Guanidinosuccinic acid

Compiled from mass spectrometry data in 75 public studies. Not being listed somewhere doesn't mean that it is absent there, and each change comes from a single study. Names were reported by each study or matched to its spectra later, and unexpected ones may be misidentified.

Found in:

liver (Mus musculus) [12 studies]
urine (Homo sapiens) [8 studies]
blood serum (Mus musculus) [8 studies]
blood plasma (Homo sapiens) [6 studies]
blood serum (Homo sapiens) [5 studies]
blood plasma (Mus musculus) [5 studies]
feces (Homo sapiens) [3 studies]
liver (Homo sapiens) [2 studies]
feces (Mus musculus) [2 studies]
cecal contents (Mus musculus) [2 studies]
liver (Rattus norvegicus) [2 studies]
feces (microbial community with Homo sapiens) [2 studies]
bulb (Allium sativum) [1 study]
cultured cells (Auxenochlorella protothecoides) [1 study]
fruit (Fragaria x ananassa) [1 study]
latex (Hevea brasiliensis) [1 study]
meconium (Homo sapiens) [1 study]
PC-3 cells (Homo sapiens) [1 study]
blood (Homo sapiens) [1 study]
neutrophils (Homo sapiens) [1 study]
left ventricle (Homo sapiens) [1 study]
esophagus (Homo sapiens) [1 study]
A549 cells (Homo sapiens) [1 study]
clear cell renal cell carcinoma (Homo sapiens) [1 study]
kidney (Homo sapiens) [1 study]
leaf (Lactuca sativa) [1 study]
feces (Mus musculus with Bacteroides acidifaciens) [1 study]
feces (Mus musculus with Clostridia) [1 study]
feces (Mus musculus with Escherichia coli) [1 study]
cecal contents (Mus musculus with Clostridioides difficile) [1 study]
kidney cortex (Mus musculus) [1 study]
cecum (Mus musculus) [1 study]
cecum (Mus musculus with microbial community) [1 study]
CD8+ T cells (Mus musculus) [1 study]
urine (Mus musculus) [1 study]
cecal contents (Mus musculus with Eggerthella lenta) [1 study]
large intestine contents (Mus musculus) [1 study]
large intestine contents (Mus musculus with Eggerthella lenta) [1 study]
small intestine contents (Mus musculus) [1 study]
small intestine contents (Mus musculus with Eggerthella lenta) [1 study]
embryonic liver (Mus musculus) [1 study]
embryonic cerebrospinal fluid (Mus musculus) [1 study]
kidney (Mus musculus) [1 study]
extensor digitorum longus muscle (Mus musculus) [1 study]
soleus muscle (Mus musculus) [1 study]
leaf (Ocimum basilicum) [1 study]
INS-1 832/13 cells (Rattus norvegicus) [1 study]
fruit (Solanum lycopersicum) [1 study]
gut (microbial community with Mus musculus) [1 study]
small intestine contents (microbial community with Mus musculus) [1 study]
cecal contents (microbial community with Mus musculus) [1 study]
feces (microbial community with Mus musculus) [1 study]

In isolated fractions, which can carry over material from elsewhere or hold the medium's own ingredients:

culture medium (Mus musculus) [2 studies]
cultured cells, culture medium (Escherichia coli) [1 study]
CAR-T cells, culture medium (Homo sapiens) [1 study]
kidney interstitial fluid, interstitial fluid (Mus musculus) [1 study]
liver interstitial fluid, interstitial fluid (Mus musculus) [1 study]

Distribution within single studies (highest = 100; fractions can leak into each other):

Mus musculus: liver 100, kidney 3, lung 2, heart 1
Mus musculus: liver interstitial fluid interstitial fluid 100, kidney interstitial fluid interstitial fluid 15, lung interstitial fluid interstitial fluid 4, heart interstitial fluid interstitial fluid 1

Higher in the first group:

serum of adult male CD2F1 mice bearing C26 colon carcinoma tumors; ad libitum vs isocaloric feeding, both non-cachectic C26: 3.1x (n=10)
cecal contents of adult C57BL/6 mice; streptomycin treatment vs untreated: 4x (n=4)
cecal contents of BALB/c mice colonized with a 14-member synthetic human gut microbiota vs cecal contents of germ-free BALB/c mice; 14SM colonization vs germ-free, both on fiber-rich diet: 2.8x (n=4)
feces of adult male C57BL/6 mice; Altered Schaedler flora colonization vs germ-free: 2.4x (n=6)
feces of adult male C57BL/6 mice; specific pathogen free microbiota vs germ-free: 3.4x (n=6)
human HCT-116 colorectal cancer cells, aqueous-phase metabolite extract; hypoxia (2% O2) vs normoxia (21% O2): 1.6x (n=10)
kidney cortex of adult male C57BL/6 mice; TRACK transgenic vs wild type, both on regular chow: 1.9x (n=4)
liver of adult male and female C57BL/6J mice; high-fat diet vs normal chow diet: 1.7x (n=39)

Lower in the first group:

plasma of 11-week-old male C57BL/6J mice; 7 days hindlimb immobilization vs control: 2.3x (n=4)
serum of adult male CD2F1 mice bearing C26 colon carcinoma tumors; cachectic vs non-cachectic C26 tumor, both on isocaloric feeding: 2.5x (n=10)
brain of 15-17 week old mice; Aldh7a1 knockout vs wild type: 2.1x (n=3)
cecal content of cefoperazone-treated adult C57BL/6 mice; 30 h after C. difficile challenge vs before challenge: 2.9x (n=7)
feces of germ-free C57BL/6 mice; Bacteroides acidifaciens colonization vs germ-free: 2.4x (n=4)
feces of germ-free C57BL/6 mice; Clostridia consortium colonization vs germ-free: 5.1x (n=4)
feces of germ-free C57BL/6 mice; Escherichia coli colonization vs germ-free: 4.6x (n=3)
human HCT-116 colorectal cancer cells, aqueous-phase metabolite extract; anoxia (0.1% O2) vs hypoxia (2% O2): 1.8x (n=10)
liver tissue of patients with intrahepatic cholangiocarcinoma; intrahepatic cholangiocarcinoma tumor vs surrounding non-tumor tissue: 5.9x (n=6)
liver of adult mice with AAV-mediated hepatocyte Cox10 deletion or floxed controls; Cox10 knockout vs Cox10 floxed control: 8.5x (n=5)

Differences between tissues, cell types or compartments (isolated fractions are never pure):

Mus musculus tissue homogenate supernatant; galea vs brain, day 3 post-infection: 6x higher (n=5)
Mus musculus; kidney vs heart: 11x higher (n=8)
Mus musculus interstitial fluid; kidney vs heart interstitial fluid: 22x higher (n=8)
Mus musculus; liver vs heart: 360x higher (n=8)
Mus musculus interstitial fluid; liver vs heart interstitial fluid: 120x higher (n=8)
Mus musculus; lung vs heart: 9.9x higher (n=7)
Mus musculus interstitial fluid; lung vs heart interstitial fluid: 9.3x higher (n=8)